# Yes1 Tyrosine-protein kinase Yes in Mus musculus

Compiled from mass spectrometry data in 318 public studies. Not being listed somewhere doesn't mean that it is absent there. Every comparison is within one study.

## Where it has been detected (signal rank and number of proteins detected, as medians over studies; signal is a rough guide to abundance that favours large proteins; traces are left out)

* kidney glomerulus | rank 760 of 8800 (1 study)
* cerebral microvessels | rank 630 of 2300 (1 study)
* liver endothelial cells | rank 880 of 4100 (1 study)
* glomerular endothelial cells | rank 870 of 4000 (1 study)
* tenocytes | rank 1100 of 6200 (1 study)
* ovary | rank 1200 of 6900 (2 studies, 380 to 2000)
* intestinal epithelial cells | rank 1400 of 7300 (1 study)
* pluripotent stem cells | rank 1500 of 7000 (1 study)
* mIMCD-3 cells | rank 1300 of 5100 (2 studies, 730 to 1800)
* colon | rank 1600 of 7500 (5 studies, 940 to 5200)
* kidney tubules | rank 1400 of 6100 (2 studies, 1300 to 1500)
* retina | rank 1300 of 4800 (7 studies, 660 to 3600)
* small intestine | rank 1600 of 6900 (1 study)
* sciatic nerve | rank 1500 of 6400 (5 studies, 1200 to 2100)
* podocytes | rank 1500 of 5500 (2 studies, 1100 to 2000)
* thoracic aorta | rank 1800 of 7900 (1 study)
* lung | rank 1600 of 5400 (18 studies, middle half 1100 to 1900)
* Paneth cells | rank 1500 of 4600 (1 study)
* liver sinusoidal endothelial cells | rank 1800 of 6500 (1 study)
* nucleus accumbens | rank 1600 of 5400 (1 study)
* pancreas | rank 1800 of 7000 (3 studies, 1700 to 4400)
* LM3 cells | rank 1700 of 5800 (1 study)
* glomerulus | rank 1400 of 4200 (3 studies, 1300 to 1900)
* cortical cultures | rank 1500 of 4200 (1 study)
* bEnd.3 cells | rank 1600 of 5300 (2 studies, 1600 to 1700)
* forebrain | rank 2000 of 7600 (1 study)
* Paneth cells (Mus musculus with Salmonella enterica) | rank 1600 of 4600 (1 study)
* cancer-associated fibroblasts | rank 1700 of 5500 (1 study)
* T cells | rank 2000 of 7400 (1 study)
* MEF cells | rank 1700 of 5100 (1 study)
* gastric epithelial cells | rank 1600 of 4400 (1 study)
* spermatocytes | rank 2000 of 7000 (1 study)
* glomeruli | rank 2400 of 9700 (1 study)
* embryonic stem cells | rank 1800 of 5100 (22 studies, middle half 1300 to 2100)
* alveolar type 2 cells | rank 1600 of 3700 (1 study)
* subcutaneous white adipose tissue | rank 2100 of 6900 (2 studies, 910 to 3300)
* C2C12 cells | rank 2000 of 6100 (2 studies, 1100 to 2900)
* kidney | rank 1900 of 5500 (20 studies, middle half 1400 to 2400)
* mesangial cells | rank 1500 of 3500 (1 study)
* small intestine epithelium | rank 1900 of 4900 (1 study)
* lung fibroblasts | rank 2300 of 7100 (1 study)
* subcutaneous adipose tissue | rank 2200 of 6200 (2 studies, 1600 to 2800)
* stomach | rank 2500 of 8000 (2 studies, 2400 to 2500)
* gastruloids | rank 2000 of 5000 (1 study)
* small cell lung cancer cells | rank 2100 of 5700 (1 study)
* striatum | rank 2400 of 7200 (4 studies, 1400 to 4700)
* hepatoma cells | rank 2700 of 8600 (1 study)
* brain endothelial cells | rank 1800 of 3700 (6 studies, 400 to 2800)
* astrocytes | rank 2400 of 6800 (2 studies, 1200 to 3700)
* spinal cord | rank 2200 of 5300 (2 studies, 1500 to 2800)
* microglia | rank 2300 of 6000 (5 studies, 430 to 4500)
* colon (Mus musculus with Citrobacter rodentium) | rank 2100 of 4700 (1 study)
* fibroblasts | rank 2500 of 6400 (2 studies, 2100 to 2800)
* circle of Willis | rank 2000 of 4000 (1 study)
* intestine | rank 2400 of 6000 (4 studies, 960 to 3800)
* hypothalamus | rank 2500 of 6200 (6 studies, 860 to 3100)
* pancreatic epithelial cells | rank 2400 of 5400 (1 study)
* inhibitory forebrain neurons | rank 2000 of 3800 (1 study)
* jejunum | rank 2800 of 7600 (2 studies, 2300 to 3400)
* adipose tissue | rank 2600 of 6500 (1 study)
* intestinal organoids | rank 2400 of 5300 (2 studies, 2300 to 2400)
* pancreatic cancer cells | rank 2800 of 7100 (1 study)
* cerebellum | rank 2700 of 6600 (5 studies, 440 to 4100)
* calvarial osteoblasts | rank 2300 of 4800 (1 study)
* heart | rank 2300 of 4800 (10 studies, middle half 1900 to 2700)
* lung adenocarcinoma cells | rank 2500 of 5500 (1 study)
* cortical cultures (Mus musculus with Human alphaherpesvirus 1) | rank 2100 of 4100 (1 study)
* visceral adipose tissue | rank 2700 of 6300 (2 studies, 2200 to 3200)
* kidney medullary cells | rank 2200 of 4200 (1 study)
* right ventricle | rank 2500 of 4900 (3 studies, 1700 to 3500)
* brown adipose tissue | rank 2400 of 4600 (7 studies, 1400 to 3200)
* colon epithelium (Mus musculus with Citrobacter rodentium) | rank 2800 of 6300 (1 study)
* hepatocytes | rank 3000 of 7100 (2 studies, 2300 to 3700)
* neural retina | rank 2800 of 6200 (2 studies, 2600 to 3000)
* left ventricle | rank 2500 of 4800 (3 studies, 1700 to 3100)
* testis | rank 3200 of 7800 (4 studies, 930 to 4400)
* ileum | rank 2800 of 6100 (1 study)
* AML12 cells | rank 2800 of 5800 (2 studies, 2300 to 3300)
* embryonic fibroblasts | rank 2900 of 6500 (14 studies, middle half 2200 to 3500)
* gonadal white adipocytes | rank 3200 of 7600 (1 study)
* dorsal root ganglion | rank 3300 of 7900 (3 studies, 1300 to 4400)
* epididymal white adipose tissue | rank 2900 of 6200 (3 studies, 2700 to 3200)
* quadriceps muscle | rank 2500 of 4700 (2 studies, 2100 to 3000)
* spinal cord stem cell cultures | rank 3300 of 7700 (1 study)
* cortical neurons | rank 2900 of 6200 (2 studies, 2600 to 3300)
* liver | rank 2800 of 5700 (43 studies, middle half 2400 to 3100)
* heart left ventricle | rank 2700 of 5100 (2 studies, 2000 to 3400)
* proximal colon | rank 2900 of 5900 (1 study)
* muscle | rank 2200 of 3500 (1 study)
* gonadal adipose tissue | rank 3100 of 6400 (1 study)
* spleen | rank 3300 of 7500 (7 studies, 1300 to 5300)
* B16-F10 cells | rank 3300 of 7400 (1 study)
* distal colon | rank 3000 of 6000 (1 study)
* B16 cells | rank 2900 of 5600 (1 study)
* GT1-7 cells | rank 2600 of 4200 (1 study)
* spermatogonia | rank 3400 of 7300 (1 study)
* skeletal muscle | rank 3500 of 7500 (2 studies, 3100 to 3900)
* lung tumor | rank 3000 of 5500 (1 study)
* reprogrammed hepatocytes | rank 2500 of 3800 (1 study)
* diaphragm | rank 3200 of 6100 (1 study)
* pancreatic cancer organoids | rank 2900 of 5100 (1 study)
* colon epithelial cells | rank 3100 of 5800 (4 studies, 2400 to 3600)
* embryo head | rank 3500 of 7400 (1 study)
* neural stem cells | rank 3300 of 6500 (2 studies, 2500 to 4200)
* round spermatids | rank 3300 of 6100 (2 studies)
* cortical astrocytes | rank 3400 of 6500 (1 study)
* prefrontal cortex | rank 3000 of 5100 (1 study)
* anterior presomitic mesoderm | rank 3700 of 7500 (1 study)
* CLU177 cells | rank 2700 of 4100 (1 study)
* cardiomyocytes | rank 3200 of 5800 (2 studies, 2400 to 4000)
* brain | rank 3400 of 6400 (20 studies, middle half 2600 to 3900)
* cecum | rank 2800 of 4200 (1 study)
* retinal progenitor cells | rank 3000 of 4700 (1 study)
* somites | rank 3800 of 7500 (1 study)
* posterior presomitic mesoderm | rank 3800 of 7400 (1 study)
* hippocampus | rank 3700 of 6500 (9 studies, middle half 3000 to 3900)
* CGR8 cells | rank 3500 of 6000 (1 study)
* skin fibroblasts | rank 3400 of 5400 (1 study)
* spinal cord neural stem cells | rank 3500 of 5400 (1 study)
* pericytes | rank 3400 of 5000 (1 study)
* NIH-3T3 cells | rank 4000 of 6800 (2 studies, 3800 to 4100)
* muscle stem cells | rank 4200 of 6900 (1 study)
* cerebral cortex | rank 4700 of 8600 (1 study)
* MH22a cells | rank 4100 of 6300 (1 study)
* cardiac outflow tract | rank 4100 of 6200 (1 study)
* primary neurons | rank 5000 of 9200 (1 study)
* embryo | rank 4000 of 5700 (1 study)
* NSC-34 cells | rank 4300 of 6300 (1 study)
* Hepa 1-6 cells | rank 4900 of 7800 (1 study)
* thalamus | rank 5300 of 8800 (1 study)
* CD8+ T cells | rank 5000 of 7700 (1 study)
* BV-2 cells | rank 5600 of 8100 (1 study)

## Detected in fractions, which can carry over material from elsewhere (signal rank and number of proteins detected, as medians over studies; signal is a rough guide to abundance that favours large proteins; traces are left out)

* dermal microvascular endothelial cells, extracellular vesicles | rank 130 of 3300 (1 study)
* mesothelial cells, cytosol | rank 230 of 2600 (1 study)
* B16-F10 cells, extracellular vesicles | rank 200 of 1300 (1 study)
* E0771 LM2 cells, plasma membrane | rank 400 of 3300 (1 study)
* brain endothelial cells, extracellular vesicles | rank 610 of 4900 (1 study)
* intestine, integral membranes | rank 540 of 1900 (1 study)
* C2C12 cells, nucleus | rank 940 of 5800 (1 study)
* lung, integral membranes | rank 610 of 2200 (1 study)
* lung, extracellular vesicles | rank 840 of 3600 (1 study)
* striatum, synaptosomes | rank 1300 of 7800 (1 study)
* brain microvessels, microvascular fragments | rank 1500 of 9100 (1 study)
* pluripotent stem cells, chromatin | rank 1200 of 5600 (1 study)
* brown adipocytes, mitochondria | rank 900 of 3200 (1 study)
* small intestinal epithelial cells, membranes | rank 1300 of 6400 (1 study)
* lung, nuclear extract | rank 1500 of 7400 (1 study)
* hippocampus, synaptosomes | rank 1200 of 5000 (1 study)
* mesothelial cells, membranes | rank 1700 of 6000 (1 study)

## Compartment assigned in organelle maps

* plasma membrane | cortical neurons, liver, E14TG2a cells

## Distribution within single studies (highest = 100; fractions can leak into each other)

* glomerular endothelial cells 100, podocytes 67, mesangial cells 36
* kidney 100, lung 55
* sciatic nerve 100, dorsal root ganglion 36, dorsal spinal cord 36, paw skin 14
* fractions of neural stem cells: nucleus 100, whole 79, cytosol 42
* fractions of 4T1 cells: small extracellular vesicles 100, large extracellular vesicles 38, motile vesicles 33, blebbisomes 25, down to 2800 g pellet 11

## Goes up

* Compound 27 Elovl1 inhibitor (5 days) vs vehicle [cytoplasmic fraction of bone marrow cells from INR leukemic mice co-cultured with bone marrow endothelial cells]: 1.9-fold (n=3)
* Compound 27 Elovl1 inhibitor (7 days) vs vehicle [membrane fraction of bone marrow cells from INR leukemic mice co-cultured with bone marrow endothelial cells]: 2-fold (n=3)
* 2i + LIF medium vs serum + LIF medium [46C mouse embryonic stem cells]: 1.7-fold (n=2)
* Nrf2 knockout vs wild type [hippocampus of mice]: 1.7-fold (n=6)
* 4 weeks vs 1 week of age [spleen of C57BL/6J mice]: 1.6-fold (n=10)

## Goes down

* wild-type C. rodentium-attached cells (6 dpi) vs uninfected [EpCAM+ colonic epithelial cells sorted from distal colon of C57BL/6 mice]: 1.9-fold (n=3)
* C. rodentium-attached vs non-attached cells, wild-type infection at 6 dpi [EpCAM+ colonic epithelial cells sorted from distal colon of C57BL/6 mice]: 1.6-fold (n=3)
* 24 h of epiblast-like cell induction vs untreated [mouse embryonic stem cells (E14TG2a) differentiated towards epiblast-like cells]: 2.5-fold (n=4)
* 48 h of epiblast-like cell induction vs untreated [mouse embryonic stem cells (E14TG2a) differentiated towards epiblast-like cells]: 5.8-fold (n=4)
* 72 h of epiblast-like cell induction vs untreated [mouse embryonic stem cells (E14TG2a) differentiated towards epiblast-like cells]: 4-fold (n=4)
* epiblast-like stem cells (72 h) vs 2iL ground state [mouse E14Tg2a embryonic stem cells]: 3-fold (n=3)
* 2iL to serum/LIF for 1 day vs 2iL [mouse E14Tg2a embryonic stem cells]: 1.7-fold (n=3)
* 2iL to serum/LIF for 3 days vs 2iL [mouse E14Tg2a embryonic stem cells]: 2.4-fold (n=3)
* 2iL to serum/LIF for 7 days vs 2iL [mouse E14Tg2a embryonic stem cells]: 2.2-fold (n=3)
* 48 h vs 0 h [mouse embryonic stem cell-derived gastruloids]: 2-fold (n=3)
* 72 h vs 0 h [mouse embryonic stem cell-derived gastruloids]: 1.8-fold (n=3)
* 96 h vs 0 h [mouse embryonic stem cell-derived gastruloids]: 1.6-fold (n=3)
* 120 h vs 0 h [mouse embryonic stem cell-derived gastruloids]: 1.7-fold (n=3)
* medium from Atg7 knockout adipocytes vs medium from wild type adipocytes, both on high-fat diet [medium conditioned for 24 h by gonadal white adipose tissue adipocytes from high-fat-diet-fed mice]: 1.6-fold (n=4)
* bleomycin vs saline, in Vcan heterozygous mice [lung tissue of mice]: 1.8-fold (n=3)
* bleomycin (21 days) vs PBS, in wild type [lung of adult C57BL/6J mice]: 1.4-fold (n=3)
* APP NL-G-F knock-in vs wild type, 12 months old [CD11b-positive microglia isolated from cerebrum of mice]: 2-fold (n=3)
* postnatal day 15 vs day 10 [oocytes isolated from mouse ovaries]: 5.1-fold (n=6)
* rod-specific Vhl knockout vs control [outer nuclear layer of retinas from 2.5-month-old mice]: 1.6-fold (n=6)

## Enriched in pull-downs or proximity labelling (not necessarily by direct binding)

* astrocyte TurboID pull-down vs tdTomato control pull-down, both PBS-injected [streptavidin pull-downs of biotinylated proteins from cortex of adult mice with astrocyte-specific AAV expression]: 3-fold (n=3)
* astrocyte TurboID pull-down vs tdTomato control pull-down, both LPS-injected [streptavidin pull-downs of biotinylated proteins from cortex of adult mice with astrocyte-specific AAV expression]: 4.9-fold (n=3)
* astrocyte TurboID endfoot pull-down vs tdTomato control pull-down, both PBS-injected [streptavidin pull-downs of biotinylated proteins from isolated cortical blood vessels of adult mice with astrocyte-specific AAV expression]: quantified only in TurboID PBS (n=3)
* astrocyte TurboID endfoot pull-down vs tdTomato control pull-down, both LPS-injected [streptavidin pull-downs of biotinylated proteins from isolated cortical blood vessels of adult mice with astrocyte-specific AAV expression]: quantified only in TurboID LPS (n=3)
* FZD4-BioID pull-down vs GFP-BioID pull-down [streptavidin pull-downs of V5-FZD4-BioID from mouse bEnd.3 brain endothelial cells vs streptavidin pull-downs of GFP-BioID from mouse bEnd.3 brain endothelial cells]: 2.5-fold (n=2)

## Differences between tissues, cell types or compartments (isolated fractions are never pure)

* MoVes vs small EVs [extracellular vesicles from mouse 4T1 breast cancer cells]: 2.7-fold lower (n=3)
* isolated brain endothelial cells vs full brain tissue [Mus musculus]: 3.4-fold higher (n=4)
* cerebellum vs frontal cortex [Mus musculus]: 1.6-fold higher (n=8)
* lung vs kidney [Mus musculus]: 2.1-fold lower (n=3)
* lung vs liver, ZT7 [Mus musculus nuclear extract]: 4.7-fold higher (n=3)
* lung vs liver, ZT10 [Mus musculus nuclear extract]: 4.3-fold higher (n=3)
* mesangial cells vs endothelial cells [Mus musculus]: 2.5-fold lower (n=5)
* nucleus vs cytosol [mouse neural stem cells]: 2.2-fold higher (n=4)
* TIS vs parental cell lysate [Mus musculus T-cell blasts]: quantified only in CD4 TIS (n=3)
* exosomes vs parental cell lysate [Mus musculus T-cell blasts]: quantified only in CD4 exosomes (n=3)
* TIS vs parental cell lysate [Mus musculus T-cell blasts]: quantified only in CD8 TIS (n=3)

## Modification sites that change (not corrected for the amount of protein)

* S26 phosphorylation (Q04736): 72 h of epiblast-like cell induction vs untreated [mouse embryonic stem cells (E14TG2a) differentiated towards epiblast-like cells]: 4.6-fold lower (n=4)
* S30 phosphorylation (Q04736): 72 h of epiblast-like cell induction vs untreated [mouse embryonic stem cells (E14TG2a) differentiated towards epiblast-like cells]: 3.9-fold lower (n=4)
* S30 phosphorylation (UID117418): 0.1 Gy X-rays vs unirradiated, 24 h after irradiation [mouse IB10 embryonic stem cells]: 1.8-fold higher (n=6)
* Y220 phosphotyrosine (Q04736): Fgfr2 lacking exon 18 vs full-length Fgfr2 [mouse NMuMG mammary epithelial cells stably expressing the indicated construct]: 2.3-fold lower (n=3)
* Y221 phosphotyrosine (Q04736): Fgfr2 lacking exon 18 vs full-length Fgfr2 [mouse NMuMG mammary epithelial cells stably expressing the indicated construct]: 2.9-fold lower (n=3)
* Y444 phosphotyrosine (Q04736): Fgfr2 lacking exon 18 vs full-length Fgfr2 [mouse NMuMG mammary epithelial cells stably expressing the indicated construct]: 1.7-fold lower (n=3)
* Y535 phosphotyrosine (Q04736): Fgfr2 lacking exon 18 vs full-length Fgfr2 [mouse NMuMG mammary epithelial cells stably expressing the indicated construct]: 6-fold lower (n=3)